## Nucleoporin POM34 (POM34) in Saccharomyces cerevisiae

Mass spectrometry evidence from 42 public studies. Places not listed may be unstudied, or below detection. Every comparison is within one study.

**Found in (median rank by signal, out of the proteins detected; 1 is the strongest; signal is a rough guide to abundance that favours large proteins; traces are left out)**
- cultured cells; #2100 of 3800 (33 studies, middle half 1700 to 2400)

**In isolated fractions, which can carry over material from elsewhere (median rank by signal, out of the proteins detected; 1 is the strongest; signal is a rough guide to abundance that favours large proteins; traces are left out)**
- cultured cells, 6,000 g pellet; #470 of 4000 (1 study)
- cultured cells, ER membranes, Rtn1 immunoisolation; #350 of 1600 (1 study)
- cultured cells, chromatin; #580 of 4000 (1 study)
- cultured cells, carbonate-washed membranes; #520 of 2900 (1 study)
- cultured cells, vacuolar membrane; #560 of 2600 (1 study)
- cultured cells, ER membranes, Elo3 immunoisolation; #600 of 2100 (1 study)
- cultured cells, mitochondria; #710 of 2800 (1 study)
- cultured cells, nucleus; #800 of 3400 (1 study)
- cultured cells, 3,000 g pellet; #930 of 3900 (1 study)

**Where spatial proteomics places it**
- nuclear envelope; yeast cells

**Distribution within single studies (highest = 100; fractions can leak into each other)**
- fractions of cultured cells: ER membranes, Rtn1 immunoisolation 100, carbonate-washed membranes 43, crude membranes 16, whole 13
- fractions of cultured cells: 6,000 g pellet 100, 3,000 g pellet 53, 1,000 g pellet 37, 12,000 g pellet 23, down to 24,000 g pellet 1

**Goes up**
- Saccharomyces cerevisiae BY4741 yeast cells; spe1 deletion vs wild type, both under 6 h nitrogen starvation: 1.6x (n=4)

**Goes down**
- chromatin fraction of alpha-factor G1-arrested Saccharomyces cerevisiae cells; Zeocin vs untreated, in wild-type cells: 2.7x (n=3)
- Saccharomyces cerevisiae cells; 42 °C for 60 min vs 25 °C, Hsf1-depleted Msn2/4-deleted cells: 3.1x (n=3)

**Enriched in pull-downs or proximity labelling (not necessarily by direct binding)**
- anti-GFP pull-downs from rapamycin-treated Saccharomyces cerevisiae cells; eGFP-Atg8 pull-down (wild-type Ede1) vs untagged control: quantified only in Atg8 with Ede1 (n=4)
- anti-GFP pull-downs from rapamycin-treated Saccharomyces cerevisiae cells; eGFP-Atg8 pull-down (Ede1 AIM mutant) vs untagged control: quantified only in Atg8 with Ede1 AIM mutant (n=4)
- anti-GFP pull-downs from rapamycin-treated Saccharomyces cerevisiae cells; eGFP-Atg8 pull-down vs untagged control: 4.8x (n=4)
- GFP-Trap pull-downs from baker's yeast cells; Pwp2-GFP pull-down vs GFP alone, both with b2-DHFR clogger induced: quantified only in Pwp2 clogger (n=4)

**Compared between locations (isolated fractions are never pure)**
- Saccharomyces cerevisiae cells expressing Elo3 bait grown in SCD complete medium; Elo3-isolated ER membranes vs whole cell lysate: 12x higher (n=3)
- Saccharomyces cerevisiae cells expressing Rtn1 bait grown in SCD complete medium; Rtn1-isolated ER membranes vs whole cell lysate: 8.9x higher (n=3)

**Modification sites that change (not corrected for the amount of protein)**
- S284 phosphorylation (Q12445): Saccharomyces cerevisiae wild-type cells grown in synthetic dextrose complete medium; nitrogen starvation vs exponential growth, wild type: 2.8x lower (n=6)
- S294 phosphorylation (Q12445): Saccharomyces cerevisiae cells grown in SD medium; 8 days of starvation vs exponential growth, both untreated: quantified only in exponential untreated (n=3)
- T221 phosphorylation (Q12445): Saccharomyces cerevisiae cells grown in synthetic dextrose complete medium; rim15 deletion vs wild type, both treated with rapamycin for 1 h: 2.2x lower (n=3)
- T221 phosphorylation (Q12445): Saccharomyces cerevisiae wild-type cells grown in synthetic dextrose complete medium; nitrogen starvation vs exponential growth, wild type: 1.5x lower (n=6)
- T273 phosphorylation (Q12445): Saccharomyces cerevisiae cells grown in SD medium; 8 days of starvation vs exponential growth, both untreated: 5.1x higher (n=3)
- T273 phosphorylation (Q12445): Saccharomyces cerevisiae BY4741 cells; starvation vs exponential growth: 2.1x lower (n=2)